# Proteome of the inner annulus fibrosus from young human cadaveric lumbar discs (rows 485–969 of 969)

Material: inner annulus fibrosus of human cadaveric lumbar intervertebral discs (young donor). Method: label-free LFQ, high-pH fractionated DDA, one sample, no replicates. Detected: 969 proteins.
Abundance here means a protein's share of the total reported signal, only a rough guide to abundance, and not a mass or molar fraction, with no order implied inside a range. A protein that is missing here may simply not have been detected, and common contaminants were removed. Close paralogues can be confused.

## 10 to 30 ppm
Gene	Protein id	Description
ACLY	P53396	ATP-citrate synthase
ACTN1	P12814	Alpha-actinin-1
ACTR2	P61160	Actin-related protein 2
ACTR3	P61158	Actin-related protein 3
ADH1B/ADH1A	P00325	All-trans-retinol dehydrogenase [NAD(+)] ADH1B
AHSG	P02765	Alpha-2-HS-glycoprotein
AIFM1	O95831	Apoptosis-inducing factor 1, mitochondrial
ALDH9A1	P49189	4-trimethylaminobutyraldehyde dehydrogenase
ANGPTL4	Q9BY76	Angiopoietin-related protein 4
ANGPTL5	Q86XS5	Angiopoietin-related protein 5
ANP32A	P39687	Acidic leucine-rich nuclear phosphoprotein 32 family member A
AOC2	O75106	Amine oxidase [copper-containing] 2
APOE	P02649	Apolipoprotein E
ARHGDIB	P52566	Rho GDP-dissociation inhibitor 2
ARPC4	P59998	Actin-related protein 2/3 complex subunit 4
ASS1	P00966	Argininosuccinate synthase
ATP2A1	O14983	Sarcoplasmic/endoplasmic reticulum calcium ATPase 1
ATP5PO	P48047	ATP synthase peripheral stalk subunit OSCP, mitochondrial
AZGP1	P25311	Zinc-alpha-2-glycoprotein
BIN1	O00499	Myc box-dependent-interacting protein 1
BMP1	P13497	Bone morphogenetic protein 1
BMP3	P12645	Bone morphogenetic protein 3
BSG	P35613	Basigin
BTD	P43251	Biotinidase
C1RL	Q9NZP8	Complement C1r subcomponent-like protein
C6	P13671	Complement component C6
CAPG	P40121	Macrophage-capping protein
CAPNS1	P04632	Calpain small subunit 1
CAPZA1	P52907	F-actin-capping protein subunit alpha-1
CAPZB	P47756	F-actin-capping protein subunit beta
CASQ1	P31415	Calsequestrin-1
CBR1	P16152	Carbonyl reductase [NADPH] 1
CCN3	P48745	CCN family member 3
CCT4	P50991	T-complex protein 1 subunit delta
CD81	P60033	CD81 antigen
CFHR1	Q03591	Complement factor H-related protein 1
CFI	P05156	Complement factor I
CGREF1	Q99674	Cell growth regulator with EF hand domain protein 1
CHI3L2	Q15782	Chitinase-3-like protein 2
CHID1	Q9BWS9	Chitinase domain-containing protein 1
CHPF	Q8IZ52	Chondroitin sulfate synthase 2
COPA	P53621	Coatomer subunit alpha
CPAMD8	Q8IZJ3	C3 and PZP-like alpha-2-macroglobulin domain-containing protein 8
CPNE3	O75131	Copine-3
CPXM2	Q8N436	Inactive carboxypeptidase-like protein X2
CSRP1	P21291	Cysteine and glycine-rich protein 1
CXCL14	O95715	C-X-C motif chemokine 14
CYFIP1	Q7L576	Cytoplasmic FMR1-interacting protein 1
DARS1	P14868	Aspartate--tRNA ligase, cytoplasmic
DDX17	Q92841	Probable ATP-dependent RNA helicase DDX17
DES	P17661	Desmin
DKK1	O94907	Dickkopf-related protein 1
DNAJB11	Q9UBS4	DnaJ homolog subfamily B member 11
DPYSL3	Q14195	Dihydropyrimidinase-related protein 3
EEA1	Q15075	Early endosome antigen 1
EIF5A/EIF5AL1	P63241	Eukaryotic translation initiation factor 5A-1
EPYC	Q99645	Epiphycan
ERP44	Q9BS26	Endoplasmic reticulum resident protein 44
ESD	P10768	S-formylglutathione hydrolase
FABP4	P15090	Fatty acid-binding protein, adipocyte
FBLN5	Q9UBX5	Fibulin-5
FCN3	O75636	Ficolin-3
FLNA	P21333	Filamin-A
FLNB	O75369	Filamin-B
FLT1	P17948	Vascular endothelial growth factor receptor 1
FSTL3	O95633	Follistatin-related protein 3
GALNT5	Q7Z7M9	Polypeptide N-acetylgalactosaminyltransferase 5
GBE1	Q04446	1,4-alpha-glucan-branching enzyme
GOLGA3	Q08378	Golgin subfamily A member 3
GPC1	P35052	Glypican-1
GSTO1	P78417	Glutathione S-transferase omega-1
HEXA	P06865	Beta-hexosaminidase subunit alpha
HNRNPA3	P51991	Heterogeneous nuclear ribonucleoprotein A3
HNRNPC	P07910	Heterogeneous nuclear ribonucleoproteins C1/C2
HNRNPM	P52272	Heterogeneous nuclear ribonucleoprotein M
HNRNPUL2	Q1KMD3	Heterogeneous nuclear ribonucleoprotein U-like protein 2
HSP90AB1	P08238	Heat shock protein HSP 90-beta
HSPA4	P34932	Heat shock 70 kDa protein 4
IGF2	P01344	Insulin-like growth factor 2
IGKV4-1	P06312	Immunoglobulin kappa variable 4-1
ITGB1	P05556	Integrin beta-1
ITGB5	P18084	Integrin beta-5
KERA	O60938	Keratocan
LAG3	P18627	Lymphocyte activation gene 3 protein
MAMDC2	Q7Z304	MAM domain-containing protein 2
MAN1A1	P33908	Mannosyl-oligosaccharide 1,2-alpha-mannosidase IA
MBL2	P11226	Mannose-binding protein C
MGAT1	P26572	Alpha-1,3-mannosyl-glycoprotein 2-beta-N-acetylglucosaminyltransferase
Mgu	P10746	Uroporphyrinogen-III synthase
MMP14	P50281	Matrix metalloproteinase-14
MMP2	P08253	72 kDa type IV collagenase
MPST	P25325	3-mercaptopyruvate sulfurtransferase
MSMP	Q1L6U9	Prostate-associated microseminoprotein
MYH10	P35580	Myosin-10
MYH2	Q9UKX2	Myosin-2
MYL3	P08590	Myosin light chain 3
MYL6	P60660	Myosin light polypeptide 6
NID1	P14543	Nidogen-1
NME2/NME2P1	P22392	Nucleoside diphosphate kinase B
NRP1	O14786	Neuropilin-1
NUCB2	P80303	Nucleobindin-2
P3H1	Q32P28	Prolyl 3-hydroxylase 1
P4HA2	O15460	Prolyl 4-hydroxylase subunit alpha-2
PDCD6	O75340	Programmed cell death protein 6
PFKL	P17858	ATP-dependent 6-phosphofructokinase, liver type
PFN1	P07737	Profilin-1
PLCD1	P51178	1-phosphatidylinositol 4,5-bisphosphate phosphodiesterase delta-1
PLEC	Q15149	Plectin
POSTN	Q15063	Periostin
PRDX3	P30048	Thioredoxin-dependent peroxide reductase, mitochondrial
PRDX4	Q13162	Peroxiredoxin-4
PRKCSH	P14314	Glucosidase 2 subunit beta
PRSS23	O95084	Serine protease 23
PSMA1	P25786	Proteasome subunit alpha type-1
PSMA2	P25787	Proteasome subunit alpha type-2
PSME2	Q9UL46	Proteasome activator complex subunit 2
RAB11B/RAB11A	Q15907	Ras-related protein Rab-11B
RAB1A/RAB1C	P62820	Ras-related protein Rab-1A
RAB5C	P51148	Ras-related protein Rab-5C
RAB6A/RAB6B	P20340	Ras-related protein Rab-6A
RAB7A	P51149	Ras-related protein Rab-7a
RAC1/RAC2/RAC3	P63000	Ras-related C3 botulinum toxin substrate 1
RACK1	P63244	Small ribosomal subunit protein RACK1
RAN	P62826	GTP-binding nuclear protein Ran
RCN2	Q14257	Reticulocalbin-2
RNH1	P13489	Ribonuclease inhibitor
RPL6	Q02878	Large ribosomal subunit protein eL6
RPLP2	P05387	Large ribosomal subunit protein P2
RPS18	P62269	Small ribosomal subunit protein uS13
RPS3	P23396	Small ribosomal subunit protein uS3
RPS4X	P62701	Small ribosomal subunit protein eS4, X isoform
RPS8	P62241	Small ribosomal subunit protein eS8
RPSA	P08865	Small ribosomal subunit protein uS2
S100B	P04271	Protein S100-B
SELENBP1	Q13228	Methanethiol oxidase
SEMA3E	O15041	Semaphorin-3E
SET/SETSIP	Q01105	Protein SET
SFRP1	Q8N474	Secreted frizzled-related protein 1
SIL1	Q9H173	Nucleotide exchange factor SIL1
SLC44A2	Q8IWA5	Choline transporter-like protein 2
SPTAN1	Q13813	Spectrin alpha chain, non-erythrocytic 1
SRI	P30626	Sorcin
SSR1	P43307	Translocon-associated protein subunit alpha
ST13/ST13P5/ST13P4	P50502	Hsc70-interacting protein
STOM	P27105	Stomatin
TAGLN2	P37802	Transgelin-2
TMOD3	Q9NYL9	Tropomodulin-3
TNNC2	P02585	Troponin C, skeletal muscle
TNNT3	P45378	Troponin T, fast skeletal muscle
TPM4	P67936	Tropomyosin alpha-4 chain
TPPP3	Q9BW30	Tubulin polymerization-promoting protein family member 3
TUBB	P07437	Tubulin beta chain
TXNDC5	Q8NBS9	Thioredoxin domain-containing protein 5
TYMP	P19971	Thymidine phosphorylase
VARS1	P26640	Valine--tRNA ligase
VCL	P18206	Vinculin
VCP	P55072	Transitional endoplasmic reticulum ATPase
VDAC1	P21796	Non-selective voltage-gated ion channel VDAC1
WDR1	O75083	WD repeat-containing protein 1
XRCC6	P12956	X-ray repair cross-complementing protein 6
YBX1	P67809	Y-box-binding protein 1
ZG16	O60844	Zymogen granule membrane protein 16

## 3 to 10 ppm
Gene name	Protein id	Protein
ACO1	P21399	Cytoplasmic aconitate hydratase
ACP1	P24666	Low molecular weight phosphotyrosine protein phosphatase
ACTN3	Q08043	Alpha-actinin-3
ADAMTSL2	Q86TH1	ADAMTS-like protein 2
ADH5	P11766	Alcohol dehydrogenase class-3
AFM	P43652	Afamin
AHCY	P23526	Adenosylhomocysteinase
AK2	P54819	Adenylate kinase 2, mitochondrial
AKR1A1	P14550	Aldo-keto reductase family 1 member A1
AKR7A2	O43488	Aflatoxin B1 aldehyde reductase member 2
AMBP	P02760	Protein AMBP
ANXA7	P20073	Annexin A7
AP1B1	Q10567	AP-1 complex subunit beta-1
AP2A2	O94973	AP-2 complex subunit alpha-2
APRT	P07741	Adenine phosphoribosyltransferase
ASPH	Q12797	Aspartyl/asparaginyl beta-hydroxylase
ATP1B1	P05026	Sodium/potassium-transporting ATPase subunit beta-1
ATP2B4	P23634	Plasma membrane calcium-transporting ATPase 4
ATP5F1D	P30049	ATP synthase F(1) complex subunit delta, mitochondrial
B2M	P61769	Beta-2-microglobulin
BCAT1	P54687	Branched-chain-amino-acid aminotransferase, cytosolic
BLVRB	P30043	Flavin reductase (NADPH)
BPIFB1	Q8TDL5	BPI fold-containing family B member 1
C2	P06681	Complement C2
CA2	P00918	Carbonic anhydrase 2
CAND1	Q86VP6	Cullin-associated NEDD8-dissociated protein 1
CANX	P27824	Calnexin
CAP1	Q01518	Adenylyl cyclase-associated protein 1
CAPN1	P07384	Calpain-1 catalytic subunit
CAPZA2	P47755	F-actin-capping protein subunit alpha-2
CAT	P04040	Catalase
CAV2	P51636	Caveolin-2
CCN5	O76076	CCN family member 5
CCN6	O95389	Cellular communication network factor 6
CCT8	P50990	T-complex protein 1 subunit theta
CD14	P08571	Monocyte differentiation antigen CD14
CD59	P13987	CD59 glycoprotein
CDC42	P60953	Cell division control protein 42 homolog
CDH13	P55290	Cadherin-13
CHD9/CHD8/CHD7	Q3L8U1	Chromodomain-helicase-DNA-binding protein 9
CKAP4	Q07065	Cytoskeleton-associated protein 4
CLIC6	Q96NY7	Chloride intracellular channel protein 6
CLTC	Q00610	Clathrin heavy chain 1
CMPK1	P30085	UMP-CMP kinase
CNDP2	Q96KP4	Cytosolic non-specific dipeptidase
COL16A1	Q07092	Collagen alpha-1(XVI) chain
COL28A1	Q2UY09	Collagen alpha-1(XXVIII) chain
COX5A	P20674	Cytochrome c oxidase subunit 5A, mitochondrial
CPB2	Q96IY4	Carboxypeptidase B2
CRLF1	O75462	Cytokine receptor-like factor 1
CRP	P02741	C-reactive protein
CRYL1	Q9Y2S2	Lambda-crystallin homolog
CRYZ	Q08257	Quinone oxidoreductase
CS	O75390	Citrate synthase, mitochondrial
CTHRC1	Q96CG8	Collagen triple helix repeat-containing protein 1
CTSB	P07858	Cathepsin B
CYB5R3	P00387	NADH-cytochrome b5 reductase 3
DCTN1	Q14203	Dynactin subunit 1
DCTN2	Q13561	Dynactin subunit 2
DPP7	Q9UHL4	Dipeptidyl peptidase 2
DYNC1H1	Q14204	Cytoplasmic dynein 1 heavy chain 1
DYNC2H1	Q8NCM8	Cytoplasmic dynein 2 heavy chain 1
ECHS1	P30084	Enoyl-CoA hydratase, mitochondrial
EFHD2	Q96C19	EF-hand domain-containing protein D2
EIF4A1	P60842	Eukaryotic initiation factor 4A-I
F11	P03951	Coagulation factor XI
F5	P12259	Coagulation factor V
FABP5	Q01469	Fatty acid-binding protein 5
FAM20C	Q8IXL6	Extracellular serine/threonine protein kinase FAM20C
FBP2	O00757	Fructose-1,6-bisphosphatase isozyme 2
FERMT2	Q96AC1	Fermitin family homolog 2
FKBP10	Q96AY3	Peptidyl-prolyl cis-trans isomerase FKBP10
FKBP3	Q00688	Peptidyl-prolyl cis-trans isomerase FKBP3
FLNC	Q14315	Filamin-C
GAA	P10253	Lysosomal alpha-glucosidase
GALE	Q14376	UDP-glucose 4-epimerase
GALNT1	Q10472	Polypeptide N-acetylgalactosaminyltransferase 1
GALNT18	Q6P9A2	Polypeptide N-acetylgalactosaminyltransferase 18
GBA1	P04062	Lysosomal acid glucosylceramidase
GDF5	P43026	Growth/differentiation factor 5
GFPT1	Q06210	Glutamine--fructose-6-phosphate aminotransferase [isomerizing] 1
GLO1	Q04760	Lactoylglutathione lyase
GLUD1/GLUD2	P00367	Glutamate dehydrogenase 1, mitochondrial
GNLY	P22749	Granulysin
GNS	P15586	N-acetylglucosamine-6-sulfatase
GOT1	P17174	Aspartate aminotransferase, cytoplasmic
GOT2	P00505	Aspartate aminotransferase, mitochondrial
GPLD1	P80108	Phosphatidylinositol-glycan-specific phospholipase D
GRHPR	Q9UBQ7	Glyoxylate reductase/hydroxypyruvate reductase
GRN	P28799	Progranulin
GSTM2	P28161	Glutathione S-transferase Mu 2
GSTM3	P21266	Glutathione S-transferase Mu 3
GYG1	P46976	Glycogenin-1
H1-10	Q92522	Histone H1.10
H6PD	O95479	GDH/6PGL endoplasmic bifunctional protein
HADHA	P40939	Trifunctional enzyme subunit alpha, mitochondrial
HADHB	P55084	Trifunctional enzyme subunit beta, mitochondrial
HAGH	Q16775	Hydroxyacylglutathione hydrolase, mitochondrial
HARS1	P12081	Histidine--tRNA ligase, cytoplasmic
HDGF	P51858	Hepatoma-derived growth factor
HEXB	P07686	Beta-hexosaminidase subunit beta
HLA-A	P04439	HLA class I histocompatibility antigen, A alpha chain
HMGB1	P09429	High mobility group protein B1
HNRNPA1/HNRNPA1L2	P09651	Heterogeneous nuclear ribonucleoprotein A1
HNRNPD	Q14103	Heterogeneous nuclear ribonucleoprotein D0
HNRNPL	P14866	Heterogeneous nuclear ribonucleoprotein L
HNRNPU	Q00839	Heterogeneous nuclear ribonucleoprotein U
HP1BP3	Q5SSJ5	Heterochromatin protein 1-binding protein 3
HRAS/NRAS	P01112	GTPase HRas
HS3ST1	O14792	Heparan sulfate glucosamine 3-O-sulfotransferase 1
HSPA13	P48723	Heat shock 70 kDa protein 13
HYOU1	Q9Y4L1	Hypoxia up-regulated protein 1
IBSP	P21815	Integrin-binding sialoprotein
ICAM1	P05362	Intercellular adhesion molecule 1
IDH1	O75874	Isocitrate dehydrogenase [NADP] cytoplasmic
IDH2	P48735	Isocitrate dehydrogenase [NADP], mitochondrial
ILF3	Q12906	Interleukin enhancer-binding factor 3
ISM2	Q6H9L7	Isthmin-2
KIF5B	P33176	Kinesin-1 heavy chain
LAMA2	P24043	Laminin subunit alpha-2
LAMA4	Q16363	Laminin subunit alpha-4
LAMB1	P07942	Laminin subunit beta-1
LAMB2	P55268	Laminin subunit beta-2
LAMP1	P11279	Lysosome-associated membrane glycoprotein 1
LBP	P18428	Lipopolysaccharide-binding protein
LDB3	O75112	LIM domain-binding protein 3
LGALS3BP	Q08380	Galectin-3-binding protein
LMNB1	P20700	Lamin-B1
LOXL4	Q96JB6	Lysyl oxidase homolog 4
LRRC17	Q8N6Y2	Leucine-rich repeat-containing protein 17
LTA4H	P09960	Leukotriene A-4 hydrolase
MAP4	P27816	Microtubule-associated protein 4
MASP1	P48740	Mannan-binding lectin serine protease 1
MDH2	P40926	Malate dehydrogenase, mitochondrial
METRNL	Q641Q3	Meteorin-like protein
MIA3	Q5JRA6	Transport and Golgi organization protein 1 homolog
MPO	P05164	Myeloperoxidase
MTAP	Q13126	S-methyl-5'-thioadenosine phosphorylase
MVP	Q14764	Major vault protein
MYH11	P35749	Myosin-11
MYH4	Q9Y623	Myosin-4
MYH9	P35579	Myosin-9
MYL6B	P14649	Myosin light chain 6B
MYO1D	O94832	Unconventional myosin-Id
MYOM2	P54296	Myomesin-2
MYOM3	Q5VTT5	Myomesin-3
NDRG1	Q92597	Protein NDRG1
NEGR1	Q7Z3B1	Neuronal growth regulator 1
NEO1	Q92859	Neogenin
NNMT	P40261	Nicotinamide N-methyltransferase
NOMO1/NOMO3/NOMO2	Q15155	BOS complex subunit NOMO1
NPC2	P61916	NPC intracellular cholesterol transporter 2
NPEPPS	P55786	Puromycin-sensitive aminopeptidase
NPNT	Q6UXI9	Nephronectin
NPTN	Q9Y639	Neuroplastin
NSFL1C	Q9UNZ2	NSFL1 cofactor p47
NT5E	P21589	5'-nucleotidase
OGDH	Q02218	2-oxoglutarate dehydrogenase complex component E1
OLFML2B	Q68BL8	Olfactomedin-like protein 2B
OLFML3	Q9NRN5	Olfactomedin-like protein 3
PABPC1/PABPC3	P11940	Polyadenylate-binding protein 1
PAFAH1B2	P68402	Platelet-activating factor acetylhydrolase IB subunit alpha2
PANK4	Q9NVE7	4'-phosphopantetheine phosphatase
PCBP1	Q15365	Poly(rC)-binding protein 1
PCDH12	Q9NPG4	Protocadherin-12
PCSK1	P29120	Neuroendocrine convertase 1
PCYOX1	Q9UHG3	Prenylcysteine oxidase 1
PFKM	P08237	ATP-dependent 6-phosphofructokinase, muscle type
PGLS	O95336	6-phosphogluconolactonase
PGLYRP2	Q96PD5	N-acetylmuramoyl-L-alanine amidase
PHB1	P35232	Prohibitin 1
PHGDH	O43175	D-3-phosphoglycerate dehydrogenase
PLIN3	O60664	Perilipin-3
PLOD3	O60568	Multifunctional procollagen lysine hydroxylase and glycosyltransferase LH3
PLS3	P13797	Plastin-3
PPBP	P02775	Platelet basic protein
PPCS	Q9HAB8	Phosphopantothenate--cysteine ligase
PPP2CB	P62714	Serine/threonine-protein phosphatase 2A catalytic subunit beta isoform
PPT1	P50897	Palmitoyl-protein thioesterase 1
PRKAR2A	P13861	cAMP-dependent protein kinase type II-alpha regulatory subunit
PRNP	P04156	Major prion protein
PRPS1/PRPS1L1	P60891	Ribose-phosphate pyrophosphokinase 1
PSMA7	O14818	Proteasome subunit alpha type-7
PSMC2	P35998	26S proteasome regulatory subunit 7
PSMD5	Q16401	26S proteasome non-ATPase regulatory subunit 5
PSMD6	Q15008	26S proteasome non-ATPase regulatory subunit 6
PTPRK	Q15262	Receptor-type tyrosine-protein phosphatase kappa
PVR	P15151	Poliovirus receptor
QDPR	P09417	Dihydropteridine reductase
RAP1B/RAP1BL	P61224	Ras-related protein Rap-1b
RBBP4	Q09028	Histone-binding protein RBBP4
RBM8A	Q9Y5S9	RNA-binding protein 8A
RPL10A	P62906	Large ribosomal subunit protein uL1
RPL12	P30050	Large ribosomal subunit protein uL11
RPL13A/RPL13AP3	P40429	Large ribosomal subunit protein uL13
RPL15	P61313	Large ribosomal subunit protein eL15
RPL17	P18621	Large ribosomal subunit protein uL22
RPL18	Q07020	Large ribosomal subunit protein eL18
RPL22	P35268	Large ribosomal subunit protein eL22
RPL27	P61353	Large ribosomal subunit protein eL27
RPL3	P39023	Large ribosomal subunit protein uL3
RPL31	P62899	Large ribosomal subunit protein eL31
RPL35	P42766	Large ribosomal subunit protein uL29
RPL4	P36578	Large ribosomal subunit protein uL4
RPL7	P18124	Large ribosomal subunit protein uL30
RPL7A	P62424	Large ribosomal subunit protein eL8
RPL9	P32969	Large ribosomal subunit protein uL6
RPN2	P04844	Dolichyl-diphosphooligosaccharide--protein glycosyltransferase subunit 2
RPS12	P25398	Small ribosomal subunit protein eS12
RPS20	P60866	Small ribosomal subunit protein uS10
RPS21	P63220	Small ribosomal subunit protein eS21
RPS25	P62851	Small ribosomal subunit protein eS25
RPS28	P62857	Small ribosomal subunit protein eS28
RPS3A	P61247	Small ribosomal subunit protein eS1
RPS5	P46782	Small ribosomal subunit protein uS7
RPS9	P46781	Small ribosomal subunit protein uS4
RRAS	P10301	Ras-related protein R-Ras
RRBP1	Q9P2E9	Ribosome-binding protein 1
S100A9	P06702	Protein S100-A9
SDC2	P34741	Syndecan-2
SDCBP	O00560	Syntenin-1
SDF2L1	Q9HCN8	Stromal cell-derived factor 2-like protein 1
SDHB	P21912	Succinate dehydrogenase [ubiquinone] iron-sulfur subunit, mitochondrial
SEC31A	O94979	Protein transport protein Sec31A
SEMA3D	O95025	Semaphorin-3D
SEPTIN7	Q16181	Septin-7
SEPTIN8	Q92599	Septin-8
SERBP1	Q8NC51	SERPINE1 mRNA-binding protein 1
SERPINA4	P29622	Kallistatin
SERPINA6	P08185	Corticosteroid-binding globulin
SERPINA7	P05543	Thyroxine-binding globulin
SERPINB1	P30740	Leukocyte elastase inhibitor
SERPINB6	P35237	Serpin B6
SERPINF1	P36955	Pigment epithelium-derived factor
SERPINH1	P50454	Serpin H1
SFPQ	P23246	Splicing factor, proline- and glutamine-rich
SH3BGRL3	Q9H299	SH3 domain-binding glutamic acid-rich-like protein 3
SLC1A4	P43007	Neutral amino acid transporter A
SLC1A5	Q15758	Neutral amino acid transporter B(0)
SLC25A4	P12235	ADP/ATP translocase 1
SLC25A5	P05141	ADP/ATP translocase 2
SLC2A1	P11166	Solute carrier family 2, facilitated glucose transporter member 1
SND1	Q7KZF4	Staphylococcal nuclease domain-containing protein 1
SNED1	Q8TER0	Sushi, nidogen and EGF-like domain-containing protein 1
SNX6	Q9UNH7	Sorting nexin-6
SPON1	Q9HCB6	Spondin-1
SPTB	P11277	Spectrin beta chain, erythrocytic
SPTBN1	Q01082	Spectrin beta chain, non-erythrocytic 1
SRSF1	Q07955	Serine/arginine-rich splicing factor 1
SSB	P05455	Lupus La protein
ST6GAL1	P15907	Beta-galactoside alpha-2,6-sialyltransferase 1
SULF1	Q8IWU6	Extracellular sulfatase Sulf-1
SUSD5	O60279	Sushi domain-containing protein 5
SVEP1	Q4LDE5	Sushi, von Willebrand factor type A, EGF and pentraxin domain-containing protein 1
SYNCRIP	O60506	Heterogeneous nuclear ribonucleoprotein Q
TBCB	Q99426	Tubulin-folding cofactor B
TCP1	P17987	T-complex protein 1 subunit alpha
TGOLN2	O43493	Trans-Golgi network integral membrane protein 2
TLN1	Q9Y490	Talin-1
TMED10	P49755	Transmembrane emp24 domain-containing protein 10
TMED9	Q9BVK6	Transmembrane emp24 domain-containing protein 9
TMOD1	P28289	Tropomodulin-1
TNNI2	P48788	Troponin I, fast skeletal muscle
TNNT1	P13805	Troponin T, slow skeletal muscle
TPD52L2	O43399	Tumor protein D54
TSN	Q15631	Translin
TSPAN6	O43657	Tetraspanin-6
UAP1	Q16222	UDP-N-acetylhexosamine pyrophosphorylase
UBAC1	Q9BSL1	Ubiquitin-associated domain-containing protein 1
USP14	P54578	Ubiquitin carboxyl-terminal hydrolase 14
UTRN	P46939	Utrophin
VAT1	Q99536	Synaptic vesicle membrane protein VAT-1 homolog
VPS35	Q96QK1	Vacuolar protein sorting-associated protein 35
VWF	P04275	von Willebrand factor
WFIKKN2	Q8TEU8	WAP, Kazal, immunoglobulin, Kunitz and NTR domain-containing protein 2
WIF1	Q9Y5W5	Wnt inhibitory factor 1
YWHAH	Q04917	14-3-3 protein eta

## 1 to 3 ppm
Gene	Accession	Description
ACO2	Q99798	Aconitate hydratase, mitochondrial
ADAM17	P78536	Disintegrin and metalloproteinase domain-containing protein 17
AKR1B1	P15121	Aldo-keto reductase family 1 member B1
ALDH1A1	P00352	Aldehyde dehydrogenase 1A1
APEH	P13798	Acylamino-acid-releasing enzyme
C4BPA	P04003	C4b-binding protein alpha chain
CD163	Q86VB7	Scavenger receptor cysteine-rich type 1 protein M130
CFL2	Q9Y281	Cofilin-2
CKMT2	P17540	Creatine kinase S-type, mitochondrial
COL4A2	P08572	Collagen alpha-2(IV) chain
COPB2	P35606	Coatomer subunit beta'
CORO1B	Q9BR76	Coronin-1B
CTSA	P10619	Lysosomal protective protein
CTSZ	Q9UBR2	Cathepsin Z
DDAH2	O95865	Putative hydrolase DDAH2
EIF2S1	P05198	Eukaryotic translation initiation factor 2 subunit 1
IGF2R	P11717	Cation-independent mannose-6-phosphate receptor
IGFBP6	P24592	Insulin-like growth factor-binding protein 6
IVD	P26440	Isovaleryl-CoA dehydrogenase, mitochondrial
LASP1	Q14847	LIM and SH3 domain protein 1
ME1	P48163	NADP-dependent malic enzyme
MOXD1	Q6UVY6	DBH-like monooxygenase protein 1
MYBPC2	Q14324	Myosin-binding protein C, fast-type
MYL12A/MYL12B	P19105	Myosin regulatory light chain 12A
MYOC	Q99972	Myocilin
OLFM1	Q99784	Noelin
PAICS	P22234	Bifunctional phosphoribosylaminoimidazole carboxylase/phosphoribosylaminoimidazole succinocarboxamide synthetase
PEPD	P12955	Xaa-Pro dipeptidase
PGM2	Q96G03	Phosphopentomutase
PHPT1	Q9NRX4	14 kDa phosphohistidine phosphatase
PSMA6	P60900	Proteasome subunit alpha type-6
PSMF1	Q92530	Proteasome inhibitor PI31 subunit
SH3BGRL	O75368	Adapter SH3BGRL
SNX1	Q13596	Sorting nexin-1
SNX2	O60749	Sorting nexin-2
SRSF3	P84103	Serine/arginine-rich splicing factor 3
ST6GALNAC5	Q9BVH7	Alpha-N-acetylgalactosaminide alpha-2,6-sialyltransferase 5
STIP1	P31948	Stress-induced-phosphoprotein 1
TPT1	P13693	Translationally-controlled tumor protein
TRIM54	Q9BYV2	Tripartite motif-containing protein 54
TXNRD1	Q16881	Thioredoxin reductase 1, cytoplasmic

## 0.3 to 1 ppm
Gene	Accession	Protein name
ADH4	P08319	All-trans-retinol dehydrogenase [NAD(+)] ADH4
MYOM1	P52179	Myomesin-1
PCSK5	Q92824	Proprotein convertase subtilisin/kexin type 5

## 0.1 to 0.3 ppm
Symbol	Accession	Description
FHL3	Q13643	Four and a half LIM domains protein 3

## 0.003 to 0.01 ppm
Gene name	Accession	Name
HTATSF1	O43719	17S U2 SnRNP complex component HTATSF1